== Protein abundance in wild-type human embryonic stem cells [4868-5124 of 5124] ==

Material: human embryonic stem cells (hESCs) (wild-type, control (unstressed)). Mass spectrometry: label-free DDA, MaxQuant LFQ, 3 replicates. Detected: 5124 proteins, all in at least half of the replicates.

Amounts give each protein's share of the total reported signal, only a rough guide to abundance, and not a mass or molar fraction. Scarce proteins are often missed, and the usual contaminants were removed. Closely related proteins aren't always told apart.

4868. B4GALT5  4 ppm, detected in 2 of 3
4869. SCAP  4 ppm, detected in 2 of 3
4870. TNRC6B  4 ppm
4871. NSUN6  4 ppm, detected in 2 of 3
4872. NRK  4 ppm, detected in 2 of 3
4873. HIP1R  4 ppm, detected in 2 of 3
4874. TFPT  4 ppm
4875. JMJD8  4 ppm, detected in 2 of 3
4876. TUT4  4 ppm, detected in 2 of 3
4877. GSTM4/GSTM1  3.9 ppm, detected in 2 of 3
4878. WDR20  3.9 ppm
4879. DAAM1  3.9 ppm, detected in 2 of 3
4880. SH3BGRL3  3.9 ppm, detected in 2 of 3
4881. ARAF  3.9 ppm, detected in 2 of 3
4882. SREBF2  3.9 ppm, detected in 2 of 3
4883. ZNF740  3.9 ppm, detected in 2 of 3
4884. ARMCX4  3.9 ppm
4885. OSBPL3  3.8 ppm
4886. SAR1B  3.8 ppm, detected in 2 of 3
4887. SIRT6  3.8 ppm, detected in 2 of 3
4888. HSCB  3.8 ppm, detected in 2 of 3
4889. TDG  3.8 ppm, detected in 2 of 3
4890. DDX19B  3.8 ppm, detected in 2 of 3
4891. NARF  3.8 ppm, detected in 2 of 3
4892. PRKD3  3.8 ppm
4893. ACAD10  3.8 ppm, detected in 2 of 3
4894. AFG2B  3.8 ppm
4895. TGS1  3.8 ppm
4896. HECTD3  3.8 ppm
4897. USP46/USP12  3.7 ppm, detected in 2 of 3
4898. FAM32A  3.7 ppm, detected in 2 of 3
4899. SIAE  3.7 ppm, detected in 2 of 3
4900. MOCS3  3.7 ppm
4901. YIPF3  3.7 ppm, detected in 2 of 3
4902. VPS37A  3.7 ppm
4903. CHD6  3.7 ppm
4904. AP3B2  3.7 ppm
4905. TTC14  3.7 ppm
4906. PMF1  3.7 ppm, detected in 2 of 3
4907. PURB  3.6 ppm, detected in 2 of 3
4908. DERL2  3.6 ppm, detected in 2 of 3
4909. CHTF8  3.6 ppm
4910. DGKZ  3.6 ppm, detected in 2 of 3
4911. PDSS2  3.6 ppm, detected in 2 of 3
4912. ARHGEF18  3.6 ppm
4913. ZCRB1  3.6 ppm, detected in 2 of 3
4914. RAPGEF2  3.6 ppm, detected in 2 of 3
4915. KIF3B/KIF3C  3.6 ppm, detected in 2 of 3
4916. A0A1B0GUH9  3.5 ppm, detected in 2 of 3
4917. RAB4B  3.5 ppm, detected in 2 of 3
4918. RABEP1  3.5 ppm, detected in 2 of 3
4919. SLC39A6  3.5 ppm, detected in 2 of 3
4920. MTHFR  3.5 ppm
4921. DOHH  3.5 ppm, detected in 2 of 3
4922. RUSF1  3.5 ppm
4923. PLAT  3.5 ppm, detected in 2 of 3
4924. KLHDC4  3.5 ppm
4925. ZBTB3  3.5 ppm
4926. VARS2  3.4 ppm, detected in 2 of 3
4927. CENPQ  3.4 ppm, detected in 2 of 3
4928. CDK11B  3.4 ppm, detected in 2 of 3
4929. CDC42EP3  3.4 ppm, detected in 2 of 3
4930. ISG15  3.4 ppm, detected in 2 of 3
4931. NANOG/NANOGP8/NANOGP1  3.4 ppm, detected in 2 of 3
4932. TSSC4  3.4 ppm, detected in 2 of 3
4933. MAP3K4  3.4 ppm, detected in 2 of 3
4934. RUFY3  3.4 ppm
4935. DPAGT1  3.4 ppm, detected in 2 of 3
4936. DPY19L1  3.4 ppm
4937. HAUS4  3.4 ppm, detected in 2 of 3
4938. EXTL3  3.3 ppm, detected in 2 of 3
4939. DUS3L  3.3 ppm, detected in 2 of 3
4940. FBXL6  3.3 ppm, detected in 2 of 3
4941. KIAA1191  3.3 ppm
4942. MOCS1  3.3 ppm, detected in 2 of 3
4943. ENPP5  3.3 ppm
4944. CTTNBP2  3.3 ppm, detected in 2 of 3
4945. SKIL  3.3 ppm
4946. SUV39H1  3.3 ppm, detected in 2 of 3
4947. JAM3  3.2 ppm, detected in 2 of 3
4948. FBXO28  3.2 ppm, detected in 2 of 3
4949. STAT5B  3.2 ppm, detected in 2 of 3
4950. TNFAIP8  3.2 ppm, detected in 2 of 3
4951. TYW1B/TYW1  3.2 ppm, detected in 2 of 3
4952. PDCL  3.2 ppm, detected in 2 of 3
4953. MICALL1  3.2 ppm, detected in 2 of 3
4954. RERE  3.2 ppm, detected in 2 of 3
4955. HPS6  3.2 ppm, detected in 2 of 3
4956. PGPEP1  3.2 ppm
4957. FKBP7  3.2 ppm, detected in 2 of 3
4958. CD200  3.1 ppm, detected in 2 of 3
4959. IMPACT  3.1 ppm, detected in 2 of 3
4960. BCL2L12  3.1 ppm
4961. SBF1  3.1 ppm, detected in 2 of 3
4962. CARMIL2  3.1 ppm, detected in 2 of 3
4963. SUPT20H  3.1 ppm, detected in 2 of 3
4964. PRAG1  3.1 ppm, detected in 2 of 3
4965. RPP25  3.1 ppm, detected in 2 of 3
4966. STK35  3.1 ppm, detected in 2 of 3
4967. HASPIN  3.1 ppm, detected in 2 of 3
4968. ARSL  3.1 ppm, detected in 2 of 3
4969. N4BP1  3.1 ppm, detected in 2 of 3
4970. TBP  3.1 ppm
4971. TRMT2A  3.1 ppm, detected in 2 of 3
4972. CIB1  3.1 ppm, detected in 2 of 3
4973. RBSN  3 ppm, detected in 2 of 3
4974. DPH1  3 ppm
4975. ADPRS  3 ppm, detected in 2 of 3
4976. UBXN6  3 ppm, detected in 2 of 3
4977. CACUL1  3 ppm, detected in 2 of 3
4978. KLHDC3  3 ppm, detected in 2 of 3
4979. TBC1D22A/TBC1D22B  3 ppm, detected in 2 of 3
4980. CPNE2  3 ppm, detected in 2 of 3
4981. EPHX3  3 ppm, detected in 2 of 3
4982. GTPBP2  3 ppm, detected in 2 of 3
4983. TRAPPC13  3 ppm, detected in 2 of 3
4984. PDF  3 ppm
4985. WDFY3  3 ppm, detected in 2 of 3
4986. CEP192  3 ppm, detected in 2 of 3
4987. ZNF148  3 ppm, detected in 2 of 3
4988. ENPP4/ENPP7  3 ppm
4989. FAM133B/FAM133A  2.9 ppm, detected in 2 of 3
4990. STX16  2.9 ppm
4991. DCUN1D3  2.9 ppm, detected in 2 of 3
4992. GGT7  2.9 ppm, detected in 2 of 3
4993. HAUS7  2.9 ppm, detected in 2 of 3
4994. PANK4  2.9 ppm
4995. TBC1D9B  2.8 ppm, detected in 2 of 3
4996. ACTR6  2.8 ppm, detected in 2 of 3
4997. CRYZL1  2.8 ppm, detected in 2 of 3
4998. SNX33  2.8 ppm, detected in 2 of 3
4999. RNF130  2.8 ppm, detected in 2 of 3
5000. SP2  2.8 ppm, detected in 2 of 3
5001. POU3F1  2.8 ppm, detected in 2 of 3
5002. SMARCAL1  2.8 ppm
5003. PAXX  2.7 ppm
5004. ZNF22  2.7 ppm, detected in 2 of 3
5005. CCDC43  2.7 ppm, detected in 2 of 3
5006. METTL17  2.7 ppm, detected in 2 of 3
5007. PDP2  2.7 ppm, detected in 2 of 3
5008. POMK  2.7 ppm, detected in 2 of 3
5009. SPATS2  2.7 ppm, detected in 2 of 3
5010. TRAPPC5  2.7 ppm, detected in 2 of 3
5011. MED28  2.7 ppm, detected in 2 of 3
5012. PIP4P1  2.7 ppm, detected in 2 of 3
5013. GSTT2B/GSTT2  2.7 ppm, detected in 2 of 3
5014. ATP13A3  2.7 ppm, detected in 2 of 3
5015. SPR  2.7 ppm, detected in 2 of 3
5016. AP4E1  2.7 ppm, detected in 2 of 3
5017. THAP12  2.7 ppm, detected in 2 of 3
5018. CAND2  2.7 ppm, detected in 2 of 3
5019. KIF1B  2.6 ppm, detected in 2 of 3
5020. ZNHIT2  2.6 ppm, detected in 2 of 3
5021. PPP1R9B  2.6 ppm, detected in 2 of 3
5022. SNX18  2.6 ppm
5023. LMO4  2.6 ppm, detected in 2 of 3
5024. HOOK3  2.6 ppm, detected in 2 of 3
5025. SLAIN1  2.6 ppm
5026. FDX2  2.6 ppm, detected in 2 of 3
5027. GDAP2  2.6 ppm, detected in 2 of 3
5028. PDXP  2.6 ppm, detected in 2 of 3
5029. AFF1  2.6 ppm, detected in 2 of 3
5030. TGFBR1  2.5 ppm, detected in 2 of 3
5031. ESPL1  2.5 ppm, detected in 2 of 3
5032. DEF6  2.5 ppm
5033. C1orf198  2.5 ppm, detected in 2 of 3
5034. SNCA  2.5 ppm, detected in 2 of 3
5035. AGAP3  2.5 ppm, detected in 2 of 3
5036. SP3  2.5 ppm, detected in 2 of 3
5037. IQSEC1  2.5 ppm, detected in 2 of 3
5038. BDH1  2.5 ppm
5039. MAN1B1  2.4 ppm, detected in 2 of 3
5040. USP13  2.4 ppm, detected in 2 of 3
5041. UST  2.4 ppm, detected in 2 of 3
5042. HAUS5  2.4 ppm, detected in 2 of 3
5043. ZFYVE9  2.4 ppm, detected in 2 of 3
5044. MOSPD1  2.4 ppm, detected in 2 of 3
5045. ATG13  2.4 ppm
5046. SERPING1  2.4 ppm, detected in 2 of 3
5047. TFE3  2.3 ppm, detected in 2 of 3
5048. MYCBP2  2.3 ppm, detected in 2 of 3
5049. OVCA2  2.3 ppm, detected in 2 of 3
5050. TWNK  2.3 ppm, detected in 2 of 3
5051. OSBPL2  2.3 ppm
5052. EPHX2  2.3 ppm, detected in 2 of 3
5053. RBM23  2.2 ppm
5054. FBXO21  2.2 ppm, detected in 2 of 3
5055. NEFM  2.2 ppm, detected in 2 of 3
5056. THEMIS2  2.2 ppm
5057. FOXK1  2.2 ppm
5058. HMGA2  2.2 ppm, detected in 2 of 3
5059. SPIN2B/SPIN2A  2.2 ppm, detected in 2 of 3
5060. NEXN  2.2 ppm, detected in 2 of 3
5061. KATNB1  2.2 ppm, detected in 2 of 3
5062. GORAB  2.2 ppm, detected in 2 of 3
5063. KMT2C  2.2 ppm, detected in 2 of 3
5064. CDC42EP1  2.1 ppm, detected in 2 of 3
5065. DHRS7B  2.1 ppm, detected in 2 of 3
5066. DUS2  2.1 ppm, detected in 2 of 3
5067. MTRF1L  2.1 ppm, detected in 2 of 3
5068. ARL5A/ARL5B  2.1 ppm, detected in 2 of 3
5069. ZNF362  2.1 ppm, detected in 2 of 3
5070. CEP76  2.1 ppm
5071. TSPAN14  2.1 ppm, detected in 2 of 3
5072. PIGG  2.1 ppm, detected in 2 of 3
5073. MACC1  2 ppm, detected in 2 of 3
5074. RNF168  2 ppm
5075. PGAP6  2 ppm, detected in 2 of 3
5076. HSD17B8  2 ppm, detected in 2 of 3
5077. SRA1  2 ppm, detected in 2 of 3
5078. MYO9B  2 ppm, detected in 2 of 3
5079. ZNF90  2 ppm, detected in 2 of 3
5080. ROR2  2 ppm, detected in 2 of 3
5081. PUS3  2 ppm
5082. KIF1C  1.9 ppm, detected in 2 of 3
5083. HTRA1  1.9 ppm, detected in 2 of 3
5084. FARP2  1.9 ppm, detected in 2 of 3
5085. CDC42EP2  1.9 ppm, detected in 2 of 3
5086. MARCHF5  1.9 ppm, detected in 2 of 3
5087. PCOLCE2  1.8 ppm, detected in 2 of 3
5088. RNF5  1.8 ppm, detected in 2 of 3
5089. RAD17  1.8 ppm, detected in 2 of 3
5090. ASPM  1.8 ppm, detected in 2 of 3
5091. EPC1  1.8 ppm, detected in 2 of 3
5092. WDR62  1.7 ppm, detected in 2 of 3
5093. FAM117B  1.7 ppm, detected in 2 of 3
5094. PHKB  1.7 ppm, detected in 2 of 3
5095. PMS2  1.7 ppm, detected in 2 of 3
5096. RPUSD4  1.7 ppm, detected in 2 of 3
5097. COMMD10  1.7 ppm, detected in 2 of 3
5098. LRRC57  1.7 ppm, detected in 2 of 3
5099. PI4K2B  1.6 ppm, detected in 2 of 3
5100. PLEKHA7  1.5 ppm, detected in 2 of 3
5101. APBB2  1.5 ppm, detected in 2 of 3
5102. FERMT1  1.4 ppm, detected in 2 of 3
5103. KLHL11  1.4 ppm, detected in 2 of 3
5104. SDC2  1.4 ppm, detected in 2 of 3
5105. TRAPPC9  1.4 ppm, detected in 2 of 3
5106. RABGAP1L  1.4 ppm, detected in 2 of 3
5107. ALG13  1.3 ppm, detected in 2 of 3
5108. RGPD5  1.3 ppm, detected in 2 of 3
5109. CEP78  1.3 ppm, detected in 2 of 3
5110. CEP41  1.2 ppm, detected in 2 of 3
5111. WDR35  1.2 ppm, detected in 2 of 3
5112. LRRC14  1.2 ppm, detected in 2 of 3
5113. PRTFDC1  1.2 ppm, detected in 2 of 3
5114. TJP3  1.2 ppm, detected in 2 of 3
5115. ZBTB40  1.2 ppm, detected in 2 of 3
5116. TGOLN2  1.1 ppm, detected in 2 of 3
5117. EAF1/EAF2  1.1 ppm, detected in 2 of 3
5118. CALCOCO2  1 ppm, detected in 2 of 3
5119. VPS13B  0.98 ppm, detected in 2 of 3
5120. FLYWCH2/FLYWCH1  0.9 ppm, detected in 2 of 3
5121. NPHP3  0.86 ppm, detected in 2 of 3
5122. THAP4  0.81 ppm, detected in 2 of 3
5123. IFT140  0.8 ppm, detected in 2 of 3
5124. PEG10  0.67 ppm, detected in 2 of 3